## Danio rerio mix23 (Protein MIX23)

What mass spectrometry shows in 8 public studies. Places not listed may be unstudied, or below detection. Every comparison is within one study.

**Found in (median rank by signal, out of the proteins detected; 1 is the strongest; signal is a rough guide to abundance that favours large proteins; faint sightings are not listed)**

- brain | rank 250 of 800 (1 study)
- ventricle | rank 800 of 5000 (1 study)
- retina | rank 580 of 1300 (1 study)
- atrium | rank 1400 of 5300 (1 study)
- larval trunk | rank 1700 of 5700 (1 study)
- liver | rank 1900 of 5200 (1 study)
- sperm | rank 2400 of 4700 (1 study)
- embryo | rank 2800 of 5700 (2 studies, 1600 to 4000)